Title: SLC25A24 (Solute carrier family 25 member 24), Equus caballus [A0A5F5PG59]

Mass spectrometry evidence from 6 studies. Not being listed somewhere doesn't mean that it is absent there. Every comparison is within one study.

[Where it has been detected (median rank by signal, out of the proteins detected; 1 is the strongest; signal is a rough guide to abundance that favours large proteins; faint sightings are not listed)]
- superficial digital flexor tendon | rank 860 of 4600 (1 study)
- common digital extensor tendon | rank 800 of 3800 (1 study)
- deep digital flexor tendon | rank 850 of 3900 (1 study)
- myofibroblasts | rank 780 of 3200 (1 study)
- right ventricle | rank 1100 of 4600 (1 study)
- right atrium | rank 1300 of 3900 (2 studies, 1000 to 1500)
- left ventricle | rank 1500 of 3600 (2 studies, 1300 to 1700)
- articular cartilage | rank 1500 of 3000 (1 study)
- left atrium | rank 1500 of 3100 (3 studies, 1000 to 1700)